== Probable exported copper efflux protein (cusF) in Pseudomonas putida ==

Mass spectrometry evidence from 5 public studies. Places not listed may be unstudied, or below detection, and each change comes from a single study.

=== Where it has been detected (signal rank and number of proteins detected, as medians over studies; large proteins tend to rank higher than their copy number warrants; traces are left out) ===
cultured cells [rank 1600 of 2600 (5 studies, 1200 to 2000)]

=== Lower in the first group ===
Pseudomonas putida KT2440 strain HGL0496 cultured in M9 glucose medium; isoprenol vs no isoprenol: 3.1× (n=3)
Pseudomonas putida KT2440 cells; 0.5 uM PQQ vs DMSO, start-phase culture: 2.2× (n=4)
Pseudomonas putida KT2440 cells; 50 uM PQQ vs DMSO, start-phase culture: 6.8× (n=4)
rhamnolipid-producing Pseudomonas putida JAG1 (KT2440 derivative) cells grown in M9 mineral medium; acetate vs glucose as sole carbon source: 1.6× (n=5)